Arabidopsis thaliana At3g48250 Pentatricopeptide repeat-containing protein At3g48250, chloroplastic

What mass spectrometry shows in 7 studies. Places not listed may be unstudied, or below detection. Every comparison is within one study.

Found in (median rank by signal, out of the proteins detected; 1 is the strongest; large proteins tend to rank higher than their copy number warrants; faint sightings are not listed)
• cell suspension culture — #2100 of 4800 (1 study)
• cultured cells — #2200 of 3500 (1 study)

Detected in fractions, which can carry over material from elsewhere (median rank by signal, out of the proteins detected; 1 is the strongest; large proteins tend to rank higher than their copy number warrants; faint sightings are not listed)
• cell suspension culture, soluble fraction — #1500 of 6000 (1 study)

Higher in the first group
• ciaf1-1 mutant vs wild type Col-0, in leaves of mature rosette of Arabidopsis thaliana: 1.4x (n=2)
• lon1-1 mutant vs wild type Col-0, in 8-day-old dark-grown seedlings of Arabidopsis thaliana: quantified only in lon1-1 mutant (n=3)
• nitrogen starvation vs control with nitrogen, in atg5 knockout, in Arabidopsis thaliana plants: 1.8x (n=4)

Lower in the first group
• nitrogen starvation vs control with nitrogen, in Arabidopsis thaliana Col-0 plants: 5.4x (n=4)
• nitrogen starvation vs control with nitrogen, in atg7 knockout, in Arabidopsis thaliana plants: 4.8x (n=4)

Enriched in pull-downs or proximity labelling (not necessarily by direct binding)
• mtIF3-HA pull-down vs wild-type control pull-down, in anti-HA pull-downs from mitochondria purified from Arabidopsis thaliana: quantified only in mtIF3-HA (n=2)